== Ctsf Cathepsin F in Rattus norvegicus ==

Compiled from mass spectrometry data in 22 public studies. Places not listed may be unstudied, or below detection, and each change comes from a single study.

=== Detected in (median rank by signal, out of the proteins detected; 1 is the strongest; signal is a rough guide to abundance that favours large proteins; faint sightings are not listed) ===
  neurointermediate lobe of pituitary  rank 820 of 7400 (2 studies)
  INS-1E cells  rank 1400 of 10000 (1 study)
  cultured neuronal cells  rank 1900 of 6300 (1 study)
  PC12 cells  rank 1600 of 3700 (2 studies, 1500 to 1700)
  atrial cardiomyocytes  rank 2000 of 4400 (1 study)
  liver  rank 2000 of 4100 (3 studies, 1400 to 2700)
  bone marrow mesenchymal stromal cells  rank 2900 of 7300 (1 study)
  frontal cortex  rank 3300 of 6700 (1 study)
  hippocampus  rank 3700 of 8000 (3 studies, 2400 to 5200)
  NR8383 cells  rank 3400 of 6000 (1 study)
  cardiomyocytes  rank 3700 of 5500 (1 study)
  heart  rank 4100 of 6700 (1 study)

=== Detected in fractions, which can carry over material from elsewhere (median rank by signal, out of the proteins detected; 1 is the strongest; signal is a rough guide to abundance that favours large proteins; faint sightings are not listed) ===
  cultured neuronal cells, culture medium  rank 90 of 2900 (1 study)
  INS-1E cells, membranes  rank 860 of 9300 (1 study)
  INS-1E cells, nucleus  rank 2000 of 9300 (1 study)

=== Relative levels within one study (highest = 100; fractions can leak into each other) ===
  microvascular fragment spheroids 100, angiotumoroids 26, tumor cell spheroids 13
  fractions of INS-1E cells: membranes 100, whole 57, nucleus 44, cytoplasm 5

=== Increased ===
  angiotumoroids of primary rat breast tumor cells co-cultured with adipose-derived microvascular fragments in low-attachment culture vs spheroids of primary rat breast tumor cells grown in low-attachment culture | angiotumoroid (tumor cells plus microvascular fragments) vs tumor cell spheroid | 2× (n=4)
  frontal cortex of 40-week-old rats | spontaneously hypertensive vs Wistar Kyoto rats, both 40 weeks old | 1.7× (n=4)

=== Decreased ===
  angiotumoroids of primary rat breast tumor cells co-cultured with adipose-derived microvascular fragments in low-attachment culture vs spheroids of rat adipose-derived microvascular fragments grown in low-attachment culture | angiotumoroid (tumor cells plus microvascular fragments) vs microvascular fragment spheroid | 3.6× (n=4)
  membrane-enriched fraction of rat L6 myoblast cell line differentiated into myotubes | 1 day of differentiation vs undifferentiated myoblasts | 1.4× (n=3)
  rat alveolar macrophage NR8383 cells | iE-DAP (24 h) vs untreated | 1.5× (n=4)

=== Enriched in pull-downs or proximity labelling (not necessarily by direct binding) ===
  streptavidin pull-downs of pacSph-labelled sphingolipid-protein complexes from Sgpl1-knockout rat Ins1E cells | UV crosslinking vs no UV, after pacSph labelling | 14× (n=4, technical repeats)

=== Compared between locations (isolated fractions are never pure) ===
  Rattus norvegicus INS-1E cells | cytoplasm vs total lysate | 13× lower (n=3)